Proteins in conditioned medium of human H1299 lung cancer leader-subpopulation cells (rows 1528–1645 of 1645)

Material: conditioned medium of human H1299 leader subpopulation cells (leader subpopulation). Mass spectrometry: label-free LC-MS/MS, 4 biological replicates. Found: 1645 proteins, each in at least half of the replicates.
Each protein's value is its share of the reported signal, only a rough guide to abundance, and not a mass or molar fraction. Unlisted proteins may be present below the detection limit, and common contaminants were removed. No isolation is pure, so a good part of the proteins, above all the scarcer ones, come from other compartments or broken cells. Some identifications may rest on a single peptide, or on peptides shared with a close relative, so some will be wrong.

{"Rank": 1528, "Gene": "PRPF8", "Protein id": "Q6P2Q9", "Name": "Pre-mRNA-processing-splicing factor 8", "Abundance (ppm)": 28, "Seen in": "2/4", "Annotated in": "nucleus"}
{"Rank": 1529, "Gene": "PRKAB1", "Protein id": "Q9Y478", "Name": "5'-AMP-activated protein kinase subunit beta-1", "Abundance (ppm)": 27, "Seen in": "2/4", "Annotated in": ""}
{"Rank": 1530, "Gene": "SLC39A14", "Protein id": "Q15043", "Name": "Metal cation symporter ZIP14", "Abundance (ppm)": 27, "Seen in": "3/4", "Annotated in": "cell membrane and apical cell membrane"}
{"Rank": 1531, "Gene": "CLN5", "Protein id": "O75503", "Name": "Bis(monoacylglycero)phosphate synthase CLN5", "Abundance (ppm)": 27, "Seen in": "4/4", "Annotated in": "lysosome and membrane"}
{"Rank": 1532, "Gene": "RPA2", "Protein id": "P15927", "Name": "Replication protein A 32 kDa subunit", "Abundance (ppm)": 26, "Seen in": "3/4", "Annotated in": "nucleus and pml body"}
{"Rank": 1533, "Gene": "MPHOSPH6", "Protein id": "Q99547", "Name": "M-phase phosphoprotein 6", "Abundance (ppm)": 26, "Seen in": "4/4", "Annotated in": "nucleus and nucleolus"}
{"Rank": 1534, "Gene": "ECE1", "Protein id": "P42892", "Name": "Endothelin-converting enzyme 1", "Abundance (ppm)": 26, "Seen in": "3/4", "Annotated in": "cell membrane"}
{"Rank": 1535, "Gene": "DYNLL2", "Protein id": "Q96FJ2", "Name": "Dynein light chain 2, cytoplasmic", "Abundance (ppm)": 26, "Seen in": "2/4", "Annotated in": "cytoplasm and cytoskeleton"}
{"Rank": 1536, "Gene": "FURIN", "Protein id": "P09958", "Name": "Furin", "Abundance (ppm)": 26, "Seen in": "3/4", "Annotated in": "Golgi and cell membrane"}
{"Rank": 1537, "Gene": "NUDCD2", "Protein id": "Q8WVJ2", "Name": "NudC domain-containing protein 2", "Abundance (ppm)": 25, "Seen in": "2/4", "Annotated in": "chromosome and centromere"}
{"Rank": 1538, "Gene": "CCDC12", "Protein id": "Q8WUD4", "Name": "Coiled-coil domain-containing protein 12", "Abundance (ppm)": 25, "Seen in": "3/4", "Annotated in": ""}
{"Rank": 1539, "Gene": "FARSB", "Protein id": "Q9NSD9", "Name": "Phenylalanine--tRNA ligase beta subunit", "Abundance (ppm)": 25, "Seen in": "3/4", "Annotated in": "cytoplasm"}
{"Rank": 1540, "Gene": "RAD21", "Protein id": "O60216", "Name": "Double-strand-break repair protein rad21 homolog", "Abundance (ppm)": 24, "Seen in": "2/4", "Annotated in": "nucleus and chromosome"}
{"Rank": 1541, "Gene": "PLXNA1", "Protein id": "Q9UIW2", "Name": "Plexin-A1", "Abundance (ppm)": 24, "Seen in": "3/4", "Annotated in": "cell membrane"}
{"Rank": 1542, "Gene": "OSTF1", "Protein id": "Q92882", "Name": "Osteoclast-stimulating factor 1", "Abundance (ppm)": 24, "Seen in": "2/4", "Annotated in": "cytoplasm"}
{"Rank": 1543, "Gene": "CHMP3", "Protein id": "Q9Y3E7", "Name": "Charged multivesicular body protein 3", "Abundance (ppm)": 24, "Seen in": "3/4", "Annotated in": "cytoplasm and cytosol"}
{"Rank": 1544, "Gene": "GTF2F2", "Protein id": "P13984", "Name": "General transcription factor IIF subunit 2", "Abundance (ppm)": 24, "Seen in": "3/4", "Annotated in": "nucleus"}
{"Rank": 1545, "Gene": "MAN2B1", "Protein id": "O00754", "Name": "Lysosomal alpha-mannosidase", "Abundance (ppm)": 24, "Seen in": "3/4", "Annotated in": "lysosome"}
{"Rank": 1546, "Gene": "BCAT1", "Protein id": "P54687", "Name": "Branched-chain-amino-acid aminotransferase, cytosolic", "Abundance (ppm)": 24, "Seen in": "2/4", "Annotated in": "cytoplasm"}
{"Rank": 1547, "Gene": "RPS24", "Protein id": "P62847", "Name": "Small ribosomal subunit protein eS24", "Abundance (ppm)": 24, "Seen in": "3/4", "Annotated in": "cytoplasm and nucleus"}
{"Rank": 1548, "Gene": "GLB1", "Protein id": "P16278", "Name": "Beta-galactosidase", "Abundance (ppm)": 24, "Seen in": "3/4", "Annotated in": "lysosome and cytoplasm"}
{"Rank": 1549, "Gene": "ZC3HAV1L", "Protein id": "Q96H79", "Name": "Zinc finger CCCH-type antiviral protein 1-like", "Abundance (ppm)": 23, "Seen in": "2/4", "Annotated in": ""}
{"Rank": 1550, "Gene": "CHMP5", "Protein id": "Q9NZZ3", "Name": "Charged multivesicular body protein 5", "Abundance (ppm)": 23, "Seen in": "2/4", "Annotated in": "cytoplasm and cytosol"}
{"Rank": 1551, "Gene": "CGREF1", "Protein id": "Q99674", "Name": "Cell growth regulator with EF hand domain protein 1", "Abundance (ppm)": 23, "Seen in": "2/4", "Annotated in": "secreted"}
{"Rank": 1552, "Gene": "DDRGK1", "Protein id": "Q96HY6", "Name": "DDRGK domain-containing protein 1", "Abundance (ppm)": 23, "Seen in": "3/4", "Annotated in": "endoplasmic reticulum"}
{"Rank": 1553, "Gene": "APLP1", "Protein id": "P51693", "Name": "Amyloid beta precursor like protein 1", "Abundance (ppm)": 22, "Seen in": "2/4", "Annotated in": "cell membrane and cytoplasm"}
{"Rank": 1554, "Gene": "MAD2L1", "Protein id": "Q13257", "Name": "Mitotic spindle assembly checkpoint protein MAD2A", "Abundance (ppm)": 22, "Seen in": "4/4", "Annotated in": "nucleus and chromosome"}
{"Rank": 1555, "Gene": "LETM1", "Protein id": "O95202", "Name": "Mitochondrial proton/calcium exchanger protein", "Abundance (ppm)": 22, "Seen in": "3/4", "Annotated in": "mitochondrion"}
{"Rank": 1556, "Gene": "MTREX", "Protein id": "P42285", "Name": "Exosome RNA helicase MTR4", "Abundance (ppm)": 22, "Seen in": "2/4", "Annotated in": "nucleus and nucleoplasm"}
{"Rank": 1557, "Gene": "LPP", "Protein id": "Q93052", "Name": "Lipoma-preferred partner", "Abundance (ppm)": 22, "Seen in": "4/4", "Annotated in": "nucleus and cytoplasm"}
{"Rank": 1558, "Gene": "TXNL4A", "Protein id": "P83876", "Name": "Thioredoxin-like protein 4A", "Abundance (ppm)": 22, "Seen in": "2/4", "Annotated in": "nucleus"}
{"Rank": 1559, "Gene": "COPG1", "Protein id": "Q9Y678", "Name": "Coatomer subunit gamma-1", "Abundance (ppm)": 22, "Seen in": "2/4", "Annotated in": "cytoplasm and Golgi"}
{"Rank": 1560, "Gene": "KLK10", "Protein id": "O43240", "Name": "Kallikrein-10", "Abundance (ppm)": 22, "Seen in": "2/4", "Annotated in": "secreted"}
{"Rank": 1561, "Gene": "DNAJB4", "Protein id": "Q9UDY4", "Name": "DnaJ homolog subfamily B member 4", "Abundance (ppm)": 22, "Seen in": "2/4", "Annotated in": "cytoplasm and cell membrane"}
{"Rank": 1562, "Gene": "FZD6", "Protein id": "O60353", "Name": "Frizzled-6", "Abundance (ppm)": 22, "Seen in": "2/4", "Annotated in": "membrane and cell membrane"}
{"Rank": 1563, "Gene": "ATP2B1", "Protein id": "P20020", "Name": "Plasma membrane calcium-transporting ATPase 1", "Abundance (ppm)": 21, "Seen in": "2/4", "Annotated in": "cell membrane and basolateral cell membrane"}
{"Rank": 1564, "Gene": "FAHD1", "Protein id": "Q6P587", "Name": "Oxaloacetate tautomerase FAHD1, mitochondrial", "Abundance (ppm)": 21, "Seen in": "3/4", "Annotated in": "mitochondrion and cytoplasm"}
{"Rank": 1565, "Gene": "DPEP3", "Protein id": "Q9H4B8", "Name": "Dipeptidase 3", "Abundance (ppm)": 21, "Seen in": "2/4", "Annotated in": "membrane"}
{"Rank": 1566, "Gene": "MEAK7", "Protein id": "Q6P9B6", "Name": "MTOR-associated protein MEAK7", "Abundance (ppm)": 21, "Seen in": "2/4", "Annotated in": "membrane and cytoplasm"}
{"Rank": 1567, "Gene": "NCBP1", "Protein id": "Q09161", "Name": "Nuclear cap-binding protein subunit 1", "Abundance (ppm)": 21, "Seen in": "2/4", "Annotated in": "nucleus and cytoplasm"}
{"Rank": 1568, "Gene": "DDX6", "Protein id": "P26196", "Name": "Probable ATP-dependent RNA helicase DDX6", "Abundance (ppm)": 21, "Seen in": "2/4", "Annotated in": "cytoplasm and p-body"}
{"Rank": 1569, "Gene": "FREM2", "Protein id": "Q5SZK8", "Name": "FRAS1-related extracellular matrix protein 2", "Abundance (ppm)": 21, "Seen in": "3/4", "Annotated in": "cell membrane"}
{"Rank": 1570, "Gene": "RMDN1", "Protein id": "Q96DB5", "Name": "Regulator of microtubule dynamics protein 1", "Abundance (ppm)": 21, "Seen in": "2/4", "Annotated in": "cytoplasm and cytoskeleton"}
{"Rank": 1571, "Gene": "PSMG4", "Protein id": "Q5JS54", "Name": "Proteasome assembly chaperone 4", "Abundance (ppm)": 21, "Seen in": "2/4", "Annotated in": ""}
{"Rank": 1572, "Gene": "SERPINE2", "Protein id": "P07093", "Name": "Glia-derived nexin", "Abundance (ppm)": 20, "Seen in": "4/4", "Annotated in": "secreted and extracellular space"}
{"Rank": 1573, "Gene": "CCDC80", "Protein id": "Q76M96", "Name": "Coiled-coil domain-containing protein 80", "Abundance (ppm)": 20, "Seen in": "2/4", "Annotated in": "secreted and extracellular space"}
{"Rank": 1574, "Gene": "TGFB2", "Protein id": "P61812", "Name": "Transforming growth factor beta-2 proprotein", "Abundance (ppm)": 20, "Seen in": "2/4", "Annotated in": "secreted and extracellular space"}
{"Rank": 1575, "Gene": "PRPF3", "Protein id": "O43395", "Name": "U4/U6 small nuclear ribonucleoprotein Prp3", "Abundance (ppm)": 20, "Seen in": "2/4", "Annotated in": "nucleus"}
{"Rank": 1576, "Gene": "OCIAD1", "Protein id": "Q9NX40", "Name": "OCIA domain-containing protein 1", "Abundance (ppm)": 19, "Seen in": "2/4", "Annotated in": "endosome"}
{"Rank": 1577, "Gene": "PCSK1N", "Protein id": "Q9UHG2", "Name": "ProSAAS", "Abundance (ppm)": 19, "Seen in": "2/4", "Annotated in": "secreted and Golgi"}
{"Rank": 1578, "Gene": "EXT1", "Protein id": "Q16394", "Name": "Exostosin-1", "Abundance (ppm)": 19, "Seen in": "3/4", "Annotated in": "Golgi and endoplasmic reticulum"}
{"Rank": 1579, "Gene": "PPP1CC", "Protein id": "P36873", "Name": "Serine/threonine-protein phosphatase PP1-gamma catalytic subunit", "Abundance (ppm)": 19, "Seen in": "2/4", "Annotated in": "cytoplasm and nucleus"}
{"Rank": 1580, "Gene": "OPA1", "Protein id": "O60313", "Name": "Dynamin-like GTPase OPA1, mitochondrial", "Abundance (ppm)": 19, "Seen in": "3/4", "Annotated in": "mitochondrion"}
{"Rank": 1581, "Gene": "CTBS", "Protein id": "Q01459", "Name": "Di-N-acetylchitobiase", "Abundance (ppm)": 19, "Seen in": "2/4", "Annotated in": "lysosome"}
{"Rank": 1582, "Gene": "RAB35", "Protein id": "Q15286", "Name": "Ras-related protein Rab-35", "Abundance (ppm)": 19, "Seen in": "2/4", "Annotated in": "cell membrane and membrane"}
{"Rank": 1583, "Gene": "IMPACT", "Protein id": "Q9P2X3", "Name": "Protein IMPACT", "Abundance (ppm)": 19, "Seen in": "2/4", "Annotated in": "cytoplasm"}
{"Rank": 1584, "Gene": "FAM9C", "Protein id": "Q8IZT9", "Name": "Protein FAM9C", "Abundance (ppm)": 19, "Seen in": "2/4", "Annotated in": "nucleus"}
{"Rank": 1585, "Gene": "TXLNG", "Protein id": "Q9NUQ3", "Name": "Gamma-taxilin", "Abundance (ppm)": 18, "Seen in": "2/4", "Annotated in": "nucleus and cytoplasm"}
{"Rank": 1586, "Gene": "PDCD4", "Protein id": "Q53EL6", "Name": "Programmed cell death protein 4", "Abundance (ppm)": 18, "Seen in": "2/4", "Annotated in": "nucleus and cytoplasm"}
{"Rank": 1587, "Gene": "NOMO3/NOMO1/NOMO2", "Protein id": "P69849", "Name": "BOS complex subunit NOMO3", "Abundance (ppm)": 18, "Seen in": "2/4", "Annotated in": "endoplasmic reticulum"}
{"Rank": 1588, "Gene": "VEGFA", "Protein id": "P15692", "Name": "Vascular endothelial growth factor A, long form", "Abundance (ppm)": 18, "Seen in": "3/4", "Annotated in": "cytoplasm and nucleus"}
{"Rank": 1589, "Gene": "ALDH7A1", "Protein id": "P49419", "Name": "Alpha-aminoadipic semialdehyde dehydrogenase", "Abundance (ppm)": 18, "Seen in": "2/4", "Annotated in": "cytoplasm and cytosol"}
{"Rank": 1590, "Gene": "POLR2G", "Protein id": "P62487", "Name": "DNA-directed RNA polymerase II subunit RPB7", "Abundance (ppm)": 18, "Seen in": "2/4", "Annotated in": "nucleus"}
{"Rank": 1591, "Gene": "BCL2L13", "Protein id": "Q9BXK5", "Name": "Bcl-2-like protein 13", "Abundance (ppm)": 18, "Seen in": "2/4", "Annotated in": "mitochondrion and nucleus"}
{"Rank": 1592, "Gene": "EIF1AD", "Protein id": "Q8N9N8", "Name": "Probable RNA-binding protein EIF1AD", "Abundance (ppm)": 18, "Seen in": "2/4", "Annotated in": "nucleus"}
{"Rank": 1593, "Gene": "NPM3", "Protein id": "O75607", "Name": "Nucleoplasmin-3", "Abundance (ppm)": 18, "Seen in": "2/4", "Annotated in": "nucleus and nucleolus"}
{"Rank": 1594, "Gene": "TOR1B", "Protein id": "O14657", "Name": "Torsin-1B", "Abundance (ppm)": 17, "Seen in": "2/4", "Annotated in": "endoplasmic reticulum and nucleus"}
{"Rank": 1595, "Gene": "WNT5B", "Protein id": "Q9H1J7", "Name": "Protein Wnt-5b", "Abundance (ppm)": 17, "Seen in": "2/4", "Annotated in": "secreted and extracellular space"}
{"Rank": 1596, "Gene": "GSS", "Protein id": "P48637", "Name": "Glutathione synthetase", "Abundance (ppm)": 17, "Seen in": "3/4", "Annotated in": ""}
{"Rank": 1597, "Gene": "SNX2/SNX1", "Protein id": "O60749", "Name": "Sorting nexin-2", "Abundance (ppm)": 17, "Seen in": "2/4", "Annotated in": "early endosome membrane and cell projection"}
{"Rank": 1598, "Gene": "XYLT2", "Protein id": "Q9H1B5", "Name": "Xylosyltransferase 2", "Abundance (ppm)": 17, "Seen in": "2/4", "Annotated in": "Golgi and secreted"}
{"Rank": 1599, "Gene": "XPO7", "Protein id": "Q9UIA9", "Name": "Exportin-7", "Abundance (ppm)": 16, "Seen in": "3/4", "Annotated in": "cytoplasm and nucleus"}
{"Rank": 1600, "Gene": "UBA3", "Protein id": "Q8TBC4", "Name": "NEDD8-activating enzyme E1 catalytic subunit", "Abundance (ppm)": 16, "Seen in": "2/4", "Annotated in": ""}
{"Rank": 1601, "Gene": "NAA15", "Protein id": "Q9BXJ9", "Name": "N-alpha-acetyltransferase 15, NatA auxiliary subunit", "Abundance (ppm)": 16, "Seen in": "2/4", "Annotated in": "cytoplasm and nucleus"}
{"Rank": 1602, "Gene": "SAA1", "Protein id": "P0DJI8", "Name": "Serum amyloid A-1 protein", "Abundance (ppm)": 16, "Seen in": "2/4", "Annotated in": "secreted"}
{"Rank": 1603, "Gene": "PLD3", "Protein id": "Q8IV08", "Name": "5'-3' exonuclease PLD3", "Abundance (ppm)": 15, "Seen in": "2/4", "Annotated in": "endoplasmic reticulum and lysosome"}
{"Rank": 1604, "Gene": "CA11", "Protein id": "O75493", "Name": "Carbonic anhydrase-related protein 11", "Abundance (ppm)": 15, "Seen in": "2/4", "Annotated in": "secreted"}
{"Rank": 1605, "Gene": "DDX39A", "Protein id": "O00148", "Name": "ATP-dependent RNA helicase DDX39A", "Abundance (ppm)": 15, "Seen in": "2/4", "Annotated in": "nucleus and cytoplasm"}
{"Rank": 1606, "Gene": "METAP1", "Protein id": "P53582", "Name": "Methionine aminopeptidase 1", "Abundance (ppm)": 15, "Seen in": "2/4", "Annotated in": "cytoplasm"}
{"Rank": 1607, "Gene": "LNPEP", "Protein id": "Q9UIQ6", "Name": "Leucyl-cystinyl aminopeptidase", "Abundance (ppm)": 15, "Seen in": "2/4", "Annotated in": "cell membrane and secreted"}
{"Rank": 1608, "Gene": "DOHH", "Protein id": "Q9BU89", "Name": "Deoxyhypusine hydroxylase", "Abundance (ppm)": 15, "Seen in": "2/4", "Annotated in": ""}
{"Rank": 1609, "Gene": "ASF1A", "Protein id": "Q9Y294", "Name": "Histone chaperone ASF1A", "Abundance (ppm)": 15, "Seen in": "2/4", "Annotated in": "nucleus and chromosome"}
{"Rank": 1610, "Gene": "RAB21", "Protein id": "Q9UL25", "Name": "Ras-related protein Rab-21", "Abundance (ppm)": 14, "Seen in": "2/4", "Annotated in": "endoplasmic reticulum and Golgi"}
{"Rank": 1611, "Gene": "SLC1A5", "Protein id": "Q15758", "Name": "Neutral amino acid transporter B(0)", "Abundance (ppm)": 14, "Seen in": "2/4", "Annotated in": "cell membrane and melanosome"}
{"Rank": 1612, "Gene": "RCN3", "Protein id": "Q96D15", "Name": "Reticulocalbin-3", "Abundance (ppm)": 14, "Seen in": "2/4", "Annotated in": "endoplasmic reticulum"}
{"Rank": 1613, "Gene": "UBE2O", "Protein id": "Q9C0C9", "Name": "(E3-independent) E2 ubiquitin-conjugating enzyme", "Abundance (ppm)": 14, "Seen in": "2/4", "Annotated in": "cytoplasm and nucleus"}
{"Rank": 1614, "Gene": "RO60", "Protein id": "P10155", "Name": "RNA-binding protein RO60", "Abundance (ppm)": 14, "Seen in": "2/4", "Annotated in": "cytoplasm"}
{"Rank": 1615, "Gene": "PTRHD1", "Protein id": "Q6GMV3", "Name": "Putative peptidyl-tRNA hydrolase PTRHD1", "Abundance (ppm)": 13, "Seen in": "2/4", "Annotated in": ""}
{"Rank": 1616, "Gene": "CTSF", "Protein id": "Q9UBX1", "Name": "Cathepsin F", "Abundance (ppm)": 13, "Seen in": "2/4", "Annotated in": "lysosome"}
{"Rank": 1617, "Gene": "ECPAS", "Protein id": "Q5VYK3", "Name": "Proteasome adapter and scaffold protein ECM29", "Abundance (ppm)": 12, "Seen in": "2/4", "Annotated in": "endoplasmic reticulum and endosome"}
{"Rank": 1618, "Gene": "ATP1B3", "Protein id": "P54709", "Name": "Sodium/potassium-transporting ATPase subunit beta-3", "Abundance (ppm)": 12, "Seen in": "2/4", "Annotated in": "apical cell membrane and basolateral cell membrane"}
{"Rank": 1619, "Gene": "CFDP1", "Protein id": "Q9UEE9", "Name": "Craniofacial development protein 1", "Abundance (ppm)": 12, "Seen in": "2/4", "Annotated in": "chromosome and centromere"}
{"Rank": 1620, "Gene": "ECHDC1", "Protein id": "Q9NTX5", "Name": "Ethylmalonyl-CoA decarboxylase", "Abundance (ppm)": 12, "Seen in": "2/4", "Annotated in": "cytoplasm and cytosol"}
{"Rank": 1621, "Gene": "EIF4A2", "Protein id": "Q14240", "Name": "Eukaryotic initiation factor 4A-II", "Abundance (ppm)": 12, "Seen in": "2/4", "Annotated in": ""}
{"Rank": 1622, "Gene": "RACGAP1", "Protein id": "Q9H0H5", "Name": "Rac GTPase-activating protein 1", "Abundance (ppm)": 12, "Seen in": "2/4", "Annotated in": "nucleus and cytoplasm"}
{"Rank": 1623, "Gene": "ASL", "Protein id": "P04424", "Name": "Argininosuccinate lyase", "Abundance (ppm)": 12, "Seen in": "2/4", "Annotated in": ""}
{"Rank": 1624, "Gene": "B3GNT5", "Protein id": "Q9BYG0", "Name": "Lactosylceramide 1,3-N-acetyl-beta-D-glucosaminyltransferase", "Abundance (ppm)": 11, "Seen in": "2/4", "Annotated in": "Golgi"}
{"Rank": 1625, "Gene": "LRPPRC", "Protein id": "P42704", "Name": "Leucine-rich PPR motif-containing protein, mitochondrial", "Abundance (ppm)": 11, "Seen in": "2/4", "Annotated in": "mitochondrion and nucleus"}
{"Rank": 1626, "Gene": "SDSL", "Protein id": "Q96GA7", "Name": "Serine dehydratase-like", "Abundance (ppm)": 11, "Seen in": "2/4", "Annotated in": ""}
{"Rank": 1627, "Gene": "PAGE2/PAGE2B", "Protein id": "Q7Z2X7", "Name": "P antigen family member 2", "Abundance (ppm)": 11, "Seen in": "2/4", "Annotated in": ""}
{"Rank": 1628, "Gene": "COL6A3", "Protein id": "P12111", "Name": "Collagen alpha-3(VI) chain", "Abundance (ppm)": 11, "Seen in": "2/4", "Annotated in": "secreted and extracellular space"}
{"Rank": 1629, "Gene": "MRC2", "Protein id": "Q9UBG0", "Name": "C-type mannose receptor 2", "Abundance (ppm)": 11, "Seen in": "2/4", "Annotated in": "membrane"}
{"Rank": 1630, "Gene": "PXDN", "Protein id": "Q92626", "Name": "Peroxidasin homolog", "Abundance (ppm)": 11, "Seen in": "3/4", "Annotated in": "secreted and extracellular space"}
{"Rank": 1631, "Gene": "GALK1", "Protein id": "P51570", "Name": "Galactokinase", "Abundance (ppm)": 9.6, "Seen in": "2/4", "Annotated in": ""}
{"Rank": 1632, "Gene": "SMU1", "Protein id": "Q2TAY7", "Name": "WD40 repeat-containing protein SMU1", "Abundance (ppm)": 9.5, "Seen in": "2/4", "Annotated in": "cytoplasm and nucleus"}
{"Rank": 1633, "Gene": "ECM1", "Protein id": "Q16610", "Name": "Extracellular matrix protein 1", "Abundance (ppm)": 8.6, "Seen in": "2/4", "Annotated in": "secreted and extracellular space"}
{"Rank": 1634, "Gene": "TKFC", "Protein id": "Q3LXA3", "Name": "Triokinase/FMN cyclase", "Abundance (ppm)": 8.1, "Seen in": "2/4", "Annotated in": ""}
{"Rank": 1635, "Gene": "EVA1B", "Protein id": "Q9NVM1", "Name": "Protein eva-1 homolog B", "Abundance (ppm)": 7.9, "Seen in": "2/4", "Annotated in": "membrane"}
{"Rank": 1636, "Gene": "IFNAR1", "Protein id": "P17181", "Name": "Interferon alpha/beta receptor 1", "Abundance (ppm)": 7.9, "Seen in": "2/4", "Annotated in": "cell membrane and late endosome"}
{"Rank": 1637, "Gene": "MEGF8", "Protein id": "Q7Z7M0", "Name": "Multiple epidermal growth factor-like domains protein 8", "Abundance (ppm)": 7.6, "Seen in": "2/4", "Annotated in": "membrane"}
{"Rank": 1638, "Gene": "PRP4K", "Protein id": "Q13523", "Name": "Serine/threonine-protein kinase PRP4 homolog", "Abundance (ppm)": 7.5, "Seen in": "2/4", "Annotated in": "nucleus and chromosome"}
{"Rank": 1639, "Gene": "H1-10", "Protein id": "Q92522", "Name": "Histone H1.10", "Abundance (ppm)": 6.8, "Seen in": "2/4", "Annotated in": "nucleus and chromosome"}
{"Rank": 1640, "Gene": "C19orf25", "Protein id": "Q9UFG5", "Name": "UPF0449 protein C19orf25", "Abundance (ppm)": 6.3, "Seen in": "2/4", "Annotated in": ""}
{"Rank": 1641, "Gene": "WFS1", "Protein id": "O76024", "Name": "Wolframin", "Abundance (ppm)": 6.3, "Seen in": "2/4", "Annotated in": "endoplasmic reticulum and cytoplasmic vesicle"}
{"Rank": 1642, "Gene": "CNTN1", "Protein id": "Q12860", "Name": "Contactin-1", "Abundance (ppm)": 5.6, "Seen in": "2/4", "Annotated in": "cell membrane"}
{"Rank": 1643, "Gene": "TGFBI", "Protein id": "Q15582", "Name": "Transforming growth factor-beta-induced protein ig-h3", "Abundance (ppm)": 4.6, "Seen in": "4/4", "Annotated in": "secreted and extracellular space"}
{"Rank": 1644, "Gene": "PTX3", "Protein id": "P26022", "Name": "Pentraxin-related protein PTX3", "Abundance (ppm)": 3.8, "Seen in": "2/4", "Annotated in": "secreted"}
{"Rank": 1645, "Gene": "PLOD2", "Protein id": "O00469", "Name": "Procollagen-lysine,2-oxoglutarate 5-dioxygenase 2", "Abundance (ppm)": 2.1, "Seen in": "2/4", "Annotated in": "rough endoplasmic reticulum membrane"}